**LOC542726 (40S ribosomal protein S13) in Zea mays**

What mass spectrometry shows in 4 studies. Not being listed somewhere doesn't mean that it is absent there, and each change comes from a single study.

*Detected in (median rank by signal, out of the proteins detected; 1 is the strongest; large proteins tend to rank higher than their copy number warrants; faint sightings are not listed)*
leaf [#680 of 1700 (1 study)]
root [#670 of 1200 (3 studies, 320 to 890)]

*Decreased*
leaves of drought-sensitive popcorn inbred line L61 (Zea mays var. everta) | water stress vs well-watered | 5.7× (n=3)